## col-20, COLlagen in Caenorhabditis elegans [P91249]

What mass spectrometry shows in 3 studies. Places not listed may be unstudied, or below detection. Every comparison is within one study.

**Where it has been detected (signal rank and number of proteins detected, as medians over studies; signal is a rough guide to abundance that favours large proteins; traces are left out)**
• young adult [#2900 of 5400 (1 study)]
• whole animal [#2700 of 4700 (2 studies, 1900 to 3500)]

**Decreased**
• cisplatin (300 ug/ml, 6 h) vs untreated [1-day-old adult Caenorhabditis elegans wild-type worms]: 1.8x (n=4)
• cisplatin (300 ug/ml, 6 h) vs untreated, in sek-1 mutants [1-day-old adult Caenorhabditis elegans sek-1 mutant worms]: 2.9x (n=4)